# Proteins in human paediatric burn wound fluid from negative pressure therapy effluent and blisters [1-273 of 547]

Wound fluid was collected from children with thermal burns covering under 5% of body surface area, within a week of injury. Part of it was fluid aspirated into the tubing of a negative pressure wound therapy device applied over silver dressings, and part was blister fluid drained when blisters were de-roofed. Both fluid types were cleared of cells by centrifugation before analysis. They are pooled here, so the list describes burn wound fluid in general, not either source alone.

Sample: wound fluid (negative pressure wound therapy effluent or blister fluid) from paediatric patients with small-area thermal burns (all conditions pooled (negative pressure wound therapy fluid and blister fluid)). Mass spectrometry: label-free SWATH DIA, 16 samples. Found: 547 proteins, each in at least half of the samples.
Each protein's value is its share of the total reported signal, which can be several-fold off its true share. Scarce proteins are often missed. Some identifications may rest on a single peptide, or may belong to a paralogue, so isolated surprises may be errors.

gene	protein name	amount (%)
ALB	Albumin	60
HP	Haptoglobin	5.9
APOA1	Apolipoprotein A-I	2.8
A2M	Alpha-2-macroglobulin	2.5
SERPINA1	Alpha-1-antitrypsin	1.6
P0DOX5	Immunoglobulin gamma-1 heavy chain	1.4
TF	Serotransferrin	1.2
FGB	Fibrinogen beta chain	1.2
GC	Vitamin D-binding protein	0.91
A1BG	Alpha-1B-glycoprotein	0.88
IGHA1	Immunoglobulin heavy constant alpha 1	0.74
HPX	Hemopexin	0.72
ORM1	Alpha-1-acid glycoprotein 1	0.72
P0DOX7	Immunoglobulin kappa light chain	0.71
AHSG	Alpha-2-HS-glycoprotein	0.56
IGHG4	Immunoglobulin heavy constant gamma 4	0.55
C3	Complement C3	0.53
VTN	Vitronectin	0.51
IGLV1-44	Immunoglobulin lambda variable 1-44	0.42
IGHG2	Immunoglobulin heavy constant gamma 2	0.42
SERPINC1	Antithrombin-III	0.42
HBA1	Hemoglobin subunit alpha	0.41
IGKV3-11	Immunoglobulin kappa variable 3-11	0.39
P0DOX8	Immunoglobulin lambda-1 light chain	0.37
IGKV3-20	Immunoglobulin kappa variable 3-20	0.34
F2	Prothrombin	0.33
H2BC18	Histone H2B type 2-F	0.32
CFB	Complement factor B	0.31
IGHM	Immunoglobulin heavy constant mu	0.3
CP	Ceruloplasmin	0.3
AZGP1	Zinc-alpha-2-glycoprotein	0.3
KNG1	Kininogen-1	0.3
IGHV3-15	Immunoglobulin heavy variable 3-15	0.29
HBB	Hemoglobin subunit beta	0.29
APOM	Apolipoprotein M	0.28
APOC3	Apolipoprotein C-III	0.28
ITIH2	Inter-alpha-trypsin inhibitor heavy chain H2	0.25
ACTG1	Actin, cytoplasmic 2	0.23
APOA4	Apolipoprotein A-IV	0.22
APOH	Beta-2-glycoprotein 1	0.21
IGKC	Immunoglobulin kappa constant	0.2
IGKV3-15	Immunoglobulin kappa variable 3-15	0.19
AMBP	Protein AMBP	0.18
CFH	Complement factor H	0.17
LRG1	Leucine-rich alpha-2-glycoprotein	0.17
IGLC2	Immunoglobulin lambda constant 2	0.16
SAA4	Serum amyloid A-4 protein	0.16
CD5L	CD5 antigen-like	0.16
IGHV3-9	Immunoglobulin heavy variable 3-9	0.16
IGHG3	Immunoglobulin heavy constant gamma 3	0.15
ORM2	Alpha-1-acid glycoprotein 2	0.14
ITIH1	Inter-alpha-trypsin inhibitor heavy chain H1	0.14
APOA2	Apolipoprotein A-II	0.13
AFM	Afamin	0.12
LUM	Lumican	0.11
H2AC20	Histone H2A type 2-C	0.1
CLU	Clusterin	0.099
JCHAIN	Immunoglobulin J chain	0.099
IGKV3D-20	Immunoglobulin kappa variable 3D-20	0.098
GALE	UDP-glucose 4-epimerase	0.097
CFI	Complement factor I	0.097
HRG	Histidine-rich glycoprotein	0.095
LYZ	Lysozyme C	0.092
SERPINA3	Alpha-1-antichymotrypsin	0.092
RBP4	Retinol-binding protein 4	0.092
PLG	Plasminogen	0.091
PGLYRP2	N-acetylmuramoyl-L-alanine amidase	0.09
IGLV3-25	Immunoglobulin lambda variable 3-25	0.09
KRT1	Keratin, type II cytoskeletal 1	0.09
IGLV1-40	Immunoglobulin lambda variable 1-40	0.088
H4C1	Histone H4	0.087
S100A8	Protein S100-A8	0.084
C1S	Complement C1s subcomponent	0.079
FLNA	Filamin-A	0.078
C6	Complement component C6	0.077
SERPINF2	Alpha-2-antiplasmin	0.076
IGLV3-10	Immunoglobulin lambda variable 3-10	0.074
PROS1	Vitamin K-dependent protein S	0.073
C9	Complement component C9	0.071
APOD	Apolipoprotein D	0.069
H3C15	Histone H3.2	0.068
ITIH4	Inter-alpha-trypsin inhibitor heavy chain H4	0.064
IGHV3-74	Immunoglobulin heavy variable 3-74	0.063
IGLC3	Immunoglobulin lambda constant 3	0.062
IGLV7-46	Immunoglobulin lambda variable 7-46	0.062
PEBP1	Phosphatidylethanolamine-binding protein 1	0.061
SERPIND1	Heparin cofactor 2	0.06
C8A	Complement component C8 alpha chain	0.06
F12	Coagulation factor XII	0.06
IGHV5-51	Immunoglobulin heavy variable 5-51	0.06
GAPDH	Glyceraldehyde-3-phosphate dehydrogenase	0.058
IGHV6-1	Immunoglobulin heavy variable 6-1	0.056
MPO	Myeloperoxidase	0.052
IGKV2D-40	Immunoglobulin kappa variable 2D-40	0.051
FGG	Fibrinogen gamma chain	0.05
APOC1	Apolipoprotein C-I	0.049
NUDT2	Bis(5'-nucleosyl)-tetraphosphatase [asymmetrical]	0.048
IGKV4-1	Immunoglobulin kappa variable 4-1	0.048
S100A9	Protein S100-A9	0.047
IGLV8-61	Immunoglobulin lambda variable 8-61	0.047
IGLL1	Immunoglobulin lambda-like polypeptide 1	0.046
APOE	Apolipoprotein E	0.046
LTF	Lactotransferrin	0.044
C1QC	Complement C1q subcomponent subunit C	0.042
KLKB1	Plasma kallikrein	0.041
C2	Complement C2	0.04
FN1	Fibronectin	0.04
APOB	Apolipoprotein B-100	0.039
SERPINF1	Pigment epithelium-derived factor	0.037
CPN1	Carboxypeptidase N catalytic chain	0.037
IGLV3-21	Immunoglobulin lambda variable 3-21	0.036
IGLV1-47	Immunoglobulin lambda variable 1-47	0.035
APCS	Serum amyloid P-component	0.035
FBLN1	Fibulin-1	0.035
SERPING1	Plasma protease C1 inhibitor	0.034
PRTN3	Myeloblastin	0.034
IGLV2-8	Immunoglobulin lambda variable 2-8	0.033
H2BC14	Histone H2B type 1-M	0.032
TKT	Transketolase	0.032
PON1	Serum paraoxonase/arylesterase 1	0.032
P0DOX3	Immunoglobulin delta heavy chain	0.031
C8G	Complement component C8 gamma chain	0.031
IGKV2-30	Immunoglobulin kappa variable 2-30	0.03
VIM	Vimentin	0.03
CPB2	Carboxypeptidase B2	0.029
FGA	Fibrinogen alpha chain	0.029
HRNR	Hornerin	0.029
ITIH3	Inter-alpha-trypsin inhibitor heavy chain H3	0.029
KRT10	Keratin, type I cytoskeletal 10	0.028
MSN	Moesin	0.028
APOL1	Apolipoprotein L1	0.028
AGT	Angiotensinogen	0.028
C5	Complement C5	0.028
IGLV1-51	Immunoglobulin lambda variable 1-51	0.028
EEF2	Elongation factor 2	0.027
MST1	Hepatocyte growth factor-like protein	0.026
ENO1	Alpha-enolase	0.026
IGKV1-17	Immunoglobulin kappa variable 1-17	0.026
HBD	Hemoglobin subunit delta	0.026
MMP1	Interstitial collagenase	0.025
C8B	Complement component C8 beta chain	0.025
ACTB	Actin, cytoplasmic 1	0.025
AHNAK	Neuroblast differentiation-associated protein AHNAK	0.025
C4BPA	C4b-binding protein alpha chain	0.025
CSTB	Cystatin-B	0.024
CPN2	Carboxypeptidase N subunit 2	0.024
HPR	Haptoglobin-related protein	0.024
IGFBP3	Insulin-like growth factor-binding protein 3	0.024
DSP	Desmoplakin	0.024
IGLV10-54	Immunoglobulin lambda variable 10-54	0.023
KRT5	Keratin, type II cytoskeletal 5	0.022
AZU1	Azurocidin	0.022
C1R	Complement C1r subcomponent	0.022
LCN2	Neutrophil gelatinase-associated lipocalin	0.022
IGHV1-18	Immunoglobulin heavy variable 1-18	0.022
SELL	L-selectin	0.022
P0DOX2	Immunoglobulin alpha-2 heavy chain	0.021
LDHA	L-lactate dehydrogenase A chain	0.021
TPI1	Triosephosphate isomerase	0.021
KRT2	Keratin, type II cytoskeletal 2 epidermal	0.021
PPIA	Peptidyl-prolyl cis-trans isomerase A	0.021
LCP1	Plastin-2	0.02
IGHV3-30-5	Immunoglobulin heavy variable 3-30-5	0.02
COL3A1	Collagen alpha-1(III) chain	0.02
SAA1	Serum amyloid A-1 protein	0.02
F10	Coagulation factor X	0.02
GSN	Gelsolin	0.019
PGK1	Phosphoglycerate kinase 1	0.019
MUC19	Mucin-19	0.018
MMP9	Matrix metalloproteinase-9	0.018
IGKV2-29	Immunoglobulin kappa variable 2-29	0.018
H1-4	Histone H1.4	0.018
IGFALS	Insulin-like growth factor-binding protein complex acid labile subunit	0.018
CD44	CD44 antigen	0.018
SERPINA6	Corticosteroid-binding globulin	0.017
IGLV2-11	Immunoglobulin lambda variable 2-11	0.017
SERPINA7	Thyroxine-binding globulin	0.017
ECM1	Extracellular matrix protein 1	0.017
LMNA	Prelamin-A/C	0.017
KRT9	Keratin, type I cytoskeletal 9	0.017
IGLV3-9	Immunoglobulin lambda variable 3-9	0.017
CRP	C-reactive protein	0.017
SFN	14-3-3 protein sigma	0.017
H2AJ	Histone H2A.J	0.016
PRDX1	Peroxiredoxin-1	0.016
IGLV2-14	Immunoglobulin lambda variable 2-14	0.016
IGHV4-34	Immunoglobulin heavy variable 4-34	0.016
PKM	Pyruvate kinase PKM	0.016
PRDX2	Peroxiredoxin-2	0.016
LGALS7	Galectin-7	0.016
SIK2	Serine/threonine-protein kinase SIK2	0.016
F11	Coagulation factor XI	0.015
HSPA5	Endoplasmic reticulum chaperone BiP	0.015
TGFBI	Transforming growth factor-beta-induced protein ig-h3	0.015
ALDOA	Fructose-bisphosphate aldolase A	0.014
IGKV3D-15	Immunoglobulin kappa variable 3D-15	0.014
IGKV1-33	Immunoglobulin kappa variable 1-33	0.014
TAGLN2	Transgelin-2	0.014
KRT14	Keratin, type I cytoskeletal 14	0.014
IGLV3-27	Immunoglobulin lambda variable 3-27	0.013
CAT	Catalase	0.013
HSPA1B	Heat shock 70 kDa protein 1B	0.013
C7	Complement component C7	0.013
C1QB	Complement C1q subcomponent subunit B	0.013
LAMC2	Laminin subunit gamma-2	0.013
HABP2	Factor VII-activating protease	0.013
LGALS3	Galectin-3	0.012
IGHV1-2	Immunoglobulin heavy variable 1-2	0.012
KRT16	Keratin, type I cytoskeletal 16	0.012
FCGR3A	Low affinity immunoglobulin gamma Fc region receptor III-A	0.012
EEF1A1P5	Putative elongation factor 1-alpha-like 3	0.012
YWHAZ	14-3-3 protein zeta/delta	0.012
CFD	Complement factor D	0.011
FCN3	Ficolin-3	0.011
CDH5	Cadherin-5	0.011
POSTN	Periostin	0.011
KRT13	Keratin, type I cytoskeletal 13	0.011
COL1A1	Collagen alpha-1(I) chain	0.011
LPA	Apolipoprotein(a)	0.011
C4A	Complement C4-A	0.011
CFHR2	Complement factor H-related protein 2	0.011
CLEC3B	Tetranectin	0.01
IGLV3-19	Immunoglobulin lambda variable 3-19	0.01
COMP	Cartilage oligomeric matrix protein	0.01
IGHV3-43	Immunoglobulin heavy variable 3-43	0.01
SERPINA4	Kallistatin	0.01
CRTAC1	Cartilage acidic protein 1	0.01
H1-2	Histone H1.2	0.0094
C1RL	Complement C1r subcomponent-like protein	0.0094
ABCF1	ATP-binding cassette sub-family F member 1	0.0093
DEFA3	Neutrophil defensin 3	0.0093
FLG	Filaggrin	0.0092
MMP3	Stromelysin-1	0.0091
ACTN4	Alpha-actinin-4	0.0091
NAMPT	Nicotinamide phosphoribosyltransferase	0.009
LGALS3BP	Galectin-3-binding protein	0.0089
PGAM1	Phosphoglycerate mutase 1	0.0088
VWF	von Willebrand factor	0.0088
IGHV1-69	Immunoglobulin heavy variable 1-69	0.0088
KLK6	Kallikrein-6	0.0086
TTR	Transthyretin	0.0086
GSTP1	Glutathione S-transferase P	0.0086
SHROOM3	Protein Shroom3	0.0085
ATRN	Attractin	0.0084
CASP14	Caspase-14	0.0084
LBP	Lipopolysaccharide-binding protein	0.0084
HSP90AA1	Heat shock protein HSP 90-alpha	0.0083
IGHV3-49	Immunoglobulin heavy variable 3-49	0.0083
HSPB1	Heat shock protein beta-1	0.0082
FTL	Ferritin light chain	0.008
PZP	Pregnancy zone protein	0.0079
KRT78	Keratin, type II cytoskeletal 78	0.0078
VCAM1	Vascular cell adhesion protein 1	0.0078
CTSD	Cathepsin D	0.0077
NCL	Nucleolin	0.0077
IGLV2-23	Immunoglobulin lambda variable 2-23	0.0077
P4HB	Protein disulfide-isomerase	0.0077
C1QA	Complement C1q subcomponent subunit A	0.0076
SERPINB1	Leukocyte elastase inhibitor	0.0075
CST3	Cystatin-C	0.0074
PSAP	Prosaposin	0.0074
PLEC	Plectin	0.0074
CTSG	Cathepsin G	0.0073
BCHE	Cholinesterase	0.0072
CLTB	Clathrin light chain B	0.0072
IGHV2-26	Immunoglobulin heavy variable 2-26	0.0072
CA1	Carbonic anhydrase 1	0.0071
SELENOP	Selenoprotein P	0.0069
CD14	Monocyte differentiation antigen CD14	0.0068
NPM1	Nucleophosmin	0.0068
KRT3	Keratin, type II cytoskeletal 3	0.0068
GPX3	Glutathione peroxidase 3	0.0068
IGLV5-39	Immunoglobulin lambda variable 5-39	0.0065

The list is led by plasma proteins such as albumin, haptoglobin, apolipoprotein A-I, alpha-2-macroglobulin, immunoglobulins, complement and clotting factors. This fits burn exudate, which forms largely as plasma leaks from damaged capillaries. Haemoglobin chains and a few cellular proteins such as histone H2B, actin and keratin 5 point to some blood and tissue debris in the fluid.